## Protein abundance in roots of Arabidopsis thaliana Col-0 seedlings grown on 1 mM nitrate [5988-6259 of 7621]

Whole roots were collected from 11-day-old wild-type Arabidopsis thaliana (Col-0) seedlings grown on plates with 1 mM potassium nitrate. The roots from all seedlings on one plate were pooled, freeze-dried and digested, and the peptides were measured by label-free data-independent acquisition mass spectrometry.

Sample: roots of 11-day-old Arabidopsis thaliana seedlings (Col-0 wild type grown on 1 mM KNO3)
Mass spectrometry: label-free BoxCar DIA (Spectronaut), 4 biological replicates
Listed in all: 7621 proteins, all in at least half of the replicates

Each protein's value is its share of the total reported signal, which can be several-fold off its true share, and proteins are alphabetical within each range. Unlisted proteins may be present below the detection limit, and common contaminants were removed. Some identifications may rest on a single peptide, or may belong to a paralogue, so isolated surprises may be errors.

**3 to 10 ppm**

| gene | name |
| --- | --- |
| A36 | Aspartic proteinase 36 |
| AAE17 | Probable acyl-activating enzyme 17, peroxisomal |
| ABC1K1 | Protein ACTIVITY OF BC1 COMPLEX KINASE 1, chloroplastic |
| ACA13 | Putative calcium-transporting ATPase 13, plasma membrane-type |
| ACP1 | Acyl carrier protein 1, chloroplastic |
| AGAL1 | Alpha-galactosidase 1 |
| AHL20 | AT-hook motif nuclear-localized protein 20 |
| AIP2 | E3 ubiquitin-protein ligase AIP2 |
| APL | Myb family transcription factor APL |
| APUM24 | Pumilio homolog 24 |
| APUM6 | Pumilio homolog 6, chloroplastic |
| APY6 | Probable apyrase 6 |
| ARF6 | Auxin response factor 6 |
| ARF8 | Auxin response factor 8 |
| At1g02180 | ferredoxin-like protein |
| At1g02816 | pectinesterase (Protein of unknown function%2C DUF538) |
| At1g03280 | Transcription factor TFIIE%2C alpha subunit |
| At1g03370 | C2 and GRAM domain-containing protein At1g03370 |
| At1g05060 | coiled-coil protein |
| At1g05650 | Pectin lyase-like superfamily protein |
| At1g06060 | LisH and RanBPM domains containing protein |
| At1g08580 | (thale cress) hypothetical protein |
| At1g09870 | histidine acid phosphatase family protein |
| AT1G15420 | WD repeat protein |
| At1g16270 | kinase superfamily with octicosapeptide/Phox/Bem1p domain-containing protein |
| At1g16480 | Tetratricopeptide repeat (TPR)-like superfamily protein |
| At1g17360 | LOW protein |
| At1g19600 | pfkB-like carbohydrate kinase family protein |
| At1g21670 | DPP6 amino-terminal domain protein |
| At1g22180 | Sec14p-like phosphatidylinositol transfer family protein |
| At1g24267 | bZIP transcription factor%2C putative (DUF1664) |
| At1g25375 | Metallo-hydrolase/oxidoreductase superfamily protein |
| AT1G27540 | F-box protein (DUF295) |
| At1g29040 | 50S ribosomal protein L34 |
| At1g29300 | intracellular protein transporter%2C putative (DUF641) |
| At1g42440 | pre-rRNA-processing TSR1-like protein |
| At1g43900 | Probable protein phosphatase 2C 11 |
| At1g48110 | evolutionarily conserved C-terminal region 7 |
| At1g48970 | NagB/RpiA/CoA transferase-like superfamily protein |
| At1g55160 | WAS/WASL-interacting family protein |
| AT1G56310 | Polynucleotidyl transferase%2C ribonuclease H-like superfamily protein |
| AT1G70000 | myb-like transcription factor family protein |
| At1g71350 | eukaryotic translation initiation factor SUI1 family protein |
| At1g71840 | transducin family protein / WD-40 repeat family protein |
| At1g77330 | 1-aminocyclopropane-1-carboxylate oxidase 5 |
| At1g80720 | Mitochondrial glycoprotein family protein |
| At2g05260 | alpha/beta-Hydrolases superfamily protein |
| At2g06010 | OBP3-responsive protein 4 (ORG4) |
| At2g18245 | alpha/beta-Hydrolases superfamily protein |
| At2g20330 | Transducin/WD40 repeat-like superfamily protein |
| At2g21070 | methyltransferase |
| At2g22600 | RNA-binding KH domain-containing protein |
| At2g25320 | TRAF-like family protein |
| At2g25640 | SPOC domain / Transcription elongation factor S-II protein |
| At2g25950 | PITH domain protein (DUF1000) |
| At2g27060 | Leucine-rich repeat protein kinase family protein |
| At2g30105 | LRR repeats and ubiquitin-like domain-containing protein At2g30105 |
| At2g36670 | Eukaryotic aspartyl protease family protein |
| AT2G39210 | Major facilitator superfamily protein |
| At2g39518 | CASP-like protein 4D2 |
| At2g39750 | Probable methyltransferase PMT11 |
| AT2G40316 | autophagy-like protein |
| At2g41600 | Mitochondrial glycoprotein family protein |
| At2g44310 | Calcium-binding EF-hand family protein |
| At2g44970 | alpha/beta-Hydrolases superfamily protein |
| AT2G45730 | eukaryotic initiation factor 3 gamma subunit family protein |
| At2g47690 | NADH dehydrogenase [ubiquinone] iron-sulfur protein 5-A |
| At3g01860 | Uncharacterized protein At3g01860 |
| At3g02910 | Putative gamma-glutamylcyclotransferase At3g02910 |
| At3g06150 | cytochrome P450 family protein |
| At3g07170 | Sterile alpha motif (SAM) domain-containing protein |
| At3g07195 | RPM1-interacting protein 4 (RIN4) family protein |
| At3g07300 | NagB/RpiA/CoA transferase-like superfamily protein |
| At3g09100 | mRNA capping enzyme family protein |
| At3g09800 | Coatomer subunit zeta-2 |
| At3g11320 | Probable sugar phosphate/phosphate translocator At3g11320 |
| At3g12130 | Zinc finger CCCH domain-containing protein 36 |
| At3g12860 | NOP56-like pre RNA processing ribonucleoprotein |
| At3g13560 | Glucan endo-1,3-beta-glucosidase 4 |
| At3g13940 | DNA binding / DNA-directed RNA polymerase |
| At3g15650 | alpha/beta-Hydrolases superfamily protein |
| At3g18940 | clast3-like protein |
| At3g19120 | PIF / Ping-Pong family of plant transposase |
| At3g24490 | Alcohol dehydrogenase transcription factor Myb/SANT-like family protein |
| At3g26990 | ENTH/VHS family protein |
| At3g47890 | Ubiquitin carboxyl-terminal hydrolase-related protein |
| AT3G49800 | BSD domain-containing protein |
| At3g52220 | leukocyte immunoglobulin-like receptor family A protein |
| At3g54440 | glycoside hydrolase family 2 protein |
| At3g58180 | Deoxyhypusine hydroxylase |
| At3g60360 | Probable U3 small nucleolar RNA-associated protein 11 |
| At3g63340 | Probable protein phosphatase 2C 51 |
| At4g01290 | chorismate synthase |
| At4g01350 | Cysteine/Histidine-rich C1 domain family protein |
| At4g05400 | copper ion binding protein |
| At4g12170 | Thioredoxin superfamily protein |
| At4g18230 | UDP-N-acetylglucosamine transferase subunit ALG14-like protein |
| At4g18465 | Probable pre-mRNA-splicing factor ATP-dependent RNA helicase DEAH9 |
| At4g21192 | Cytochrome c oxidase biogenesis protein Cmc1-like protein |
| At4g21520 | Transducin/WD40 repeat-like superfamily protein |
| AT4G22720 | Actin-like ATPase superfamily protein |
| At4g25610 | C2H2-like zinc finger protein |
| At4g26130 | cotton fiber protein |
| At4g26450 | Uncharacterized protein At4g26450 |
| At4g26620 | Sucrase/ferredoxin-like family protein |
| AT4G29520 | nucleophosmin |
| At4g30150 | Urb2/Npa2 family protein |
| At4g30240 | Syntaxin/t-SNARE family protein |
| AT4G30480 | Tetratricopeptide repeat (TPR)-like superfamily protein |
| At4g30900 | DNAse I-like superfamily protein |
| At4g32870 | Polyketide cyclase/dehydrase and lipid transport superfamily protein |
| At4g36960 | RNA-binding (RRM/RBD/RNP motifs) family protein |
| At5g01230 | S-adenosyl-L-methionine-dependent methyltransferases superfamily protein |
| At5g05160 | Probable leucine-rich repeat receptor-like protein kinase At5g05160 |
| At5g08100 | Isoaspartyl peptidase/L-asparaginase 1 |
| At5g13070 | MSF1-like family protein |
| At5g14680 | Adenine nucleotide alpha hydrolases-like superfamily protein |
| At5g16940 | carbon-sulfur lyase |
| At5g17060 | ADP-ribosylation factor B1B |
| At5g17190 | B-cell receptor-associated-like protein |
| At5g19130 | GPI transamidase component family protein / Gaa1-like family protein |
| AT5G26580 | AGAMOUS-like-34 |
| At5g27920 | F-box family protein |
| At5g37010 | rho GTPase-activating protein |
| At5g37710 | alpha/beta-Hydrolases superfamily protein |
| AT5G38600 | Proline-rich spliceosome-associated (PSP) family protein / zinc knuckle (CCHC-type) family protein |
| At5g39960 | GTP-binding protein |
| At5g40100 | Disease resistance protein (TIR-NBS-LRR class) family |
| At5g40540 | Protein kinase superfamily protein |
| At5g44360 | Berberine bridge enzyme-like 23 |
| AT5G48430 | Eukaryotic aspartyl protease family protein |
| At5g51140 | RNA pseudouridine synthase 7 |
| At5g52180 | transmembrane protein 161AB protein |
| At5g55550 | RNA-binding (RRM/RBD/RNP motifs) family protein |
| At5g56450 | Probable ADP,ATP carrier protein At5g56450 |
| At5g57120 | nucleolar/coiled-body phosphoprotein |
| At5g57410 | Afadin/alpha-actinin-binding protein |
| At5g57610 | kinase superfamily with octicosapeptide/Phox/Bem1p domain-containing protein |
| At5g58190 | evolutionarily conserved C-terminal region 10 |
| At5g63410 | Leucine-rich repeat protein kinase family protein |
| At5g65180 | ENTH/VHS family protein |
| AVT6C | Amino acid transporter AVT6C |
| B3GALT7 | Beta-1,3-galactosyltransferase 7 |
| BET11 | Bet1-like SNARE 1-1 |
| BOR3 | Probable boron transporter 3 |
| CALS11 | Callose synthase 11 |
| CaMKMT | Calmodulin-lysine N-methyltransferase |
| CGR3 | Probable pectin methylesterase CGR3 |
| CHR12 | Probable ATP-dependent DNA helicase CHR12 |
| CLPT1 | ATP-dependent Clp protease ATP-binding subunit CLPT1, chloroplastic |
| CNGC1 | Cyclic nucleotide-gated ion channel 1 |
| CNTE1 | Acyl-CoA hydrolase 1 |
| COAD | Phosphopantetheine adenylyltransferase |
| CP2 | 2-oxoglutarate and iron-dependent oxygenase domain-containing protein CP2 |
| CRRSP4 | Cysteine-rich repeat secretory protein 4 |
| CSLA14 | Probable glucomannan 4-beta-mannosyltransferase 14 |
| CSLE1 | Cellulose synthase-like protein E1 |
| CST | Probable serine/threonine-protein kinase CST |
| CUL3B | Cullin-3B |
| CXXS1 | Thioredoxin-like protein CXXS1 |
| CYB561D | Probable transmembrane ascorbate ferrireductase 4 |
| CYP82C4 | Xanthotoxin 5-hydroxylase CYP82C4 |
| DGL | Galactolipase DONGLE, chloroplastic |
| DHDPS2 | 4-hydroxy-tetrahydrodipicolinate synthase 2, chloroplastic |
| DOT2 | SART-1 family protein DOT2 |
| DTX35 | Protein DETOXIFICATION 35 |
| ECT4 | YTH domain-containing protein ECT4 |
| ELP4 | Elongator complex protein 4 |
| EMB514 | Protein EMBRYO DEFECTIVE 514 |
| EMB86 | Alanine--tRNA ligase, chloroplastic/mitochondrial |
| EOL1 | Protein ENHANCER OF LHP1 1 |
| ERF1-3 | Eukaryotic peptide chain release factor subunit 1-3 |
| FAB1C | Putative 1-phosphatidylinositol-3-phosphate 5-kinase FAB1C |
| FH4 | Formin-like protein 4 |
| FKFBP | 6-phosphofructo-2-kinase/fructose-2,6-bisphosphatase |
| FPP4 | Filament-like plant protein 4 |
| FTIP1 | FT-interacting protein 1 |
| FTRC | Ferredoxin-thioredoxin reductase catalytic chain, chloroplastic |
| GALT5 | Hydroxyproline O-galactosyltransferase GALT5 |
| GAMMACAL2 | Gamma carbonic anhydrase-like 2, mitochondrial |
| GAT1 | Thioredoxin M3, chloroplastic |
| GH3.15 | Indole-3-acetic acid-amido synthetase GH3.15 |
| GK-2 | Guanylate kinase 2 |
| GOLS1 | Galactinol synthase 1 |
| GRIK1 | Serine/threonine-protein kinase GRIK1 |
| GRIP | Protein GRIP |
| GRXS16 | Bifunctional monothiol glutaredoxin-S16, chloroplastic |
| GTE2 | Transcription factor GTE2 |
| GUX5 | Putative UDP-glucuronate:xylan alpha-glucuronosyltransferase 5 |
| GXM3 | Glucuronoxylan 4-O-methyltransferase 3 |
| H2B | Histone H2B.6 |
| HDA15 | Histone deacetylase 15 |
| IQD31 | Protein IQ-DOMAIN 31 |
| IRX9H | Probable beta-1,4-xylosyltransferase IRX9H |
| KAT5 | 3-ketoacyl-CoA thiolase 5, peroxisomal |
| KCS5 | 3-ketoacyl-CoA synthase 5 |
| KIN14U | Kinesin-like protein KIN-14U |
| KIN4C | Kinesin-like protein KIN-4C |
| LAF3 | Protein LONG AFTER FAR-RED 3 |
| LPAT2 | 1-acyl-sn-glycerol-3-phosphate acyltransferase 2 |
| LSM1A | Sm-like protein LSM1A |
| LTPG5 | Non-specific lipid transfer protein GPI-anchored 5 |
| MAP65-7 | 65-kDa microtubule-associated protein 7 |
| MCA1 | Protein MID1-COMPLEMENTING ACTIVITY 1 |
| MCTP2 | Multiple C2 domain and transmembrane region protein 2 |
| MES2 | Methylesterase 2 |
| MLO2 | MLO-like protein 2 |
| MORF1 | Multiple organellar RNA editing factor 1, mitochondrial |
| MPK18 | Mitogen-activated protein kinase 18 |
| MTV1 | Protein MODIFIED TRANSPORT TO THE VACUOLE 1 |
| NCER2 | Neutral ceramidase 2 |
| NEK1 | Serine/threonine-protein kinase Nek1 |
| NRPB9B | DNA-directed RNA polymerases II, IV and V subunit 9B |
| NSUN5 | 25S rRNA (cytosine-C(5))-methyltransferase NSUN5 |
| NUDT11 | Nudix hydrolase 11 |
| ORRM2 | Organelle RRM domain-containing protein 2, mitochondrial |
| OVA7 | Serine--tRNA ligase, chloroplastic/mitochondrial |
| PAO2 | Polyamine oxidase 2 |
| PCMP-H40 | Pentatricopeptide repeat-containing protein At1g11290, chloroplastic |
| PDF2.5 | Defensin-like protein 6 |
| PDIL5-3 | Protein disulfide-isomerase 5-3 |
| PEL2 | Protein PELOTA 2 |
| PER47 | Peroxidase 47 |
| PEX11A | Peroxisomal membrane protein 11A |
| PHO1;H3 | Phosphate transporter PHO1 homolog 3 |
| PHOS34 | Universal stress protein PHOS34 |
| PP2A2 | Serine/threonine-protein phosphatase PP2A-2 catalytic subunit |
| PRA1B3 | PRA1 family protein B3 |
| PRORP3 | Proteinaceous RNase P 3 |
| PRS5 | Ribose-phosphate pyrophosphokinase 5, chloroplastic |
| PRXIID | Peroxiredoxin-2D |
| PTI13 | PTI1-like tyrosine-protein kinase 3 |
| PTST2 | Protein PTST homolog 2, chloroplastic |
| PUB33 | U-box domain-containing protein 33 |
| PUMP3 | Mitochondrial uncoupling protein 3 |
| PVA22 | Vesicle-associated protein 2-2 |
| RABA5C | Ras-related protein RABA5c |
| RABC2A | Ras-related protein RABC2a |
| RABG3D | Ras-related protein RABG3d |
| RBP47B' | Polyadenylate-binding protein RBP47B' |
| RLT2 | Homeobox-DDT domain protein RLT2 |
| RPL2-C | Large ribosomal subunit protein uL2my, C-terminal part |
| RPL35D | Large ribosomal subunit protein uL29w |
| RPP2D | Large ribosomal subunit protein P2w |
| rps7-A | Small ribosomal subunit protein uS7cz/uS7cy |
| RRF | Ribosome-recycling factor, chloroplastic |
| RRP45B | Exosome complex component RRP45B |
| RTM1 | Protein RESTRICTED TEV MOVEMENT 1 |
| RTNLB12 | Reticulon-like protein B12 |
| RWA2 | Protein REDUCED WALL ACETYLATION 2 |
| SBT1.3 | Subtilisin-like protease SBT1.3 |
| SDN3 | Small RNA degrading nuclease 3 |
| SDR2b | Short-chain dehydrogenase/reductase 2b |
| SMU1 | Suppressor of mec-8 and unc-52 protein homolog 1 |
| SNL1 | Paired amphipathic helix protein Sin3-like 1 |
| SNX2A | Sorting nexin 2A |
| SOT5 | Cytosolic sulfotransferase 5 |
| STR2 | Thiosulfate/3-mercaptopyruvate sulfurtransferase 2 |
| SURF1 | Surfeit locus protein 1 |
| TAD3 | tRNA-specific adenosine deaminase TAD3 |
| TFCA | Tubulin-folding cofactor A |
| TFCB | Tubulin-folding cofactor B |
| TGA1 | Transcription factor TGA1 |
| TGD5 | Protein TRIGALACTOSYLDIACYLGLYCEROL 5, chloroplastic |
| TOM20-4 | Mitochondrial import receptor subunit TOM20-4 |
| TPS02 | Putative inactive (E)-beta-ocimene synthase, chloroplastic |
| TPS8 | Probable alpha,alpha-trehalose-phosphate synthase [UDP-forming] 8 |
| TYRAAT1 | Arogenate dehydrogenase 1, chloroplastic |
| UBN1 | Ubinuclein-1 |
| UGLYAH | (S)-ureidoglycine aminohydrolase |
| VPS60-1 | Vacuolar protein sorting-associated protein 60.1 |
| XXT5 | Probable xyloglucan 6-xylosyltransferase 5 |